Plasmodium falciparum Uncharacterized protein (PF3D7_0908400) [Q8I367]

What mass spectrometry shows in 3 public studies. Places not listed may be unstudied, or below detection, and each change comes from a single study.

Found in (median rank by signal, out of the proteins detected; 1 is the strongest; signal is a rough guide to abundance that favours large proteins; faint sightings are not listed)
• asexual blood stage (Plasmodium falciparum with Homo sapiens)  no. 2400 of 5900 (1 study)
• gametocytes  no. 2400 of 4300 (1 study)
• cultured cells  no. 2500 of 3600 (1 study)